## kbaZ, D-tagatose-1,6-bisphosphate aldolase subunit KbaZ in Escherichia coli

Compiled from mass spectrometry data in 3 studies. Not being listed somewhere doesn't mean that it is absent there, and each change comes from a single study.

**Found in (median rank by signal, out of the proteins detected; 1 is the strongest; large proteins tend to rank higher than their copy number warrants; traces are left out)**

biofilm (Proteus mirabilis with Escherichia coli with Enterococcus faecalis) — #1600 of 5700 (1 study)
biofilm (Proteus mirabilis with Escherichia coli) — #3200 of 5300 (1 study)

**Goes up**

nitroxoline-resistant mutant M7 vs wild type — Escherichia coli ATCC 25922 grown to early stationary phase in Mueller-Hinton broth — 1.5-fold (n=4)

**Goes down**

nitroxoline-resistant mutant M1 vs wild type — Escherichia coli ATCC 25922 grown to early stationary phase in Mueller-Hinton broth — 1.7-fold (n=4)
corramycin (0.125x MIC) vs DMSO — Escherichia coli ATCC 25922 cells grown in LB to early stationary phase — 1.9-fold (n=4)